Title: Cerebral dopamine neurotrophic factor (Cdnf), Mus musculus

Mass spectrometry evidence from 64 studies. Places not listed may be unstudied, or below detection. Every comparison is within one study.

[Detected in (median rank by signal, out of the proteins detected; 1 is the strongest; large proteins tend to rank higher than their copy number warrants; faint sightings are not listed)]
* rectus femoris muscle: #680 of 2700 (1 study)
* quadriceps muscle: #1000 of 3100 (3 studies, 780 to 1400)
* skeletal muscle: #1200 of 3500 (14 studies, middle half 1000 to 1500)
* extensor digitorum longus muscle: #1200 of 3400 (2 studies, 740 to 1700)
* skeletal muscle fibers: #960 of 1800 (1 study)
* tibialis anterior muscle: #1000 of 2000 (3 studies, 900 to 1200)
* soleus muscle: #1500 of 4200 (7 studies, 850 to 2800)
* gastrocnemius muscle: #1300 of 3100 (6 studies, 900 to 1600)
* flexor digitorum brevis muscle: #970 of 1700 (1 study)
* muscle: #1400 of 3500 (1 study)
* muscle-tendon junction: #1600 of 3400 (1 study)
* cardiomyocytes: #2200 of 5800 (2 studies, 2000 to 2500)
* heart: #2100 of 4500 (18 studies, middle half 1800 to 2200)
* heart left ventricle: #2000 of 4200 (1 study)
* diaphragm: #2500 of 6100 (1 study)
* brown adipose tissue: #2500 of 5300 (4 studies, 1600 to 2800)
* right ventricle: #2600 of 4900 (3 studies, 1500 to 3000)
* left ventricle: #2700 of 4900 (4 studies, 1400 to 3800)
* left atrium: #3000 of 5300 (2 studies, 2600 to 3300)
* right atrium: #3300 of 5500 (2 studies, 3000 to 3600)
* cytotoxic T cells: #4000 of 6800 (2 studies, 3700 to 4200)

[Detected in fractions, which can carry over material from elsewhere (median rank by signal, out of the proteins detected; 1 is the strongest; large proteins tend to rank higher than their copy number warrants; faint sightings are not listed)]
* skeletal muscle, soluble fraction: #570 of 3100 (1 study)
* gastrocnemius muscle, soluble fraction: #1100 of 4300 (1 study)

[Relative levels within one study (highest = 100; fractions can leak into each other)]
* left ventricle 100, right ventricle 83, left atrium 44, right atrium 34
* skeletal muscle 100, heart 37

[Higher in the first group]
* sorted male germ cells from mouse testis | early pachytene vs zygotene spermatocytes | 2.3× (n=3)

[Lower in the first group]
* membrane fraction of bone marrow cells from INR leukemic mice co-cultured with bone marrow endothelial cells | Compound 27 Elovl1 inhibitor (7 days) vs vehicle | quantified only in 7 d vehicle (n=3)
* right ventricle of mice | Pkp2 conditional knockout vs control | 1.3× (n=5)
* sorted male germ cells from mouse testis | round spermatids vs late diplotene spermatocytes | 1.6× (n=3)

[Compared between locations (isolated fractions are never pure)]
* heart tissue of mice | left atrium vs left ventricle | 2.2× lower (n=3)
* heart tissue of mice | right atrium vs right ventricle | 2.2× lower (n=3)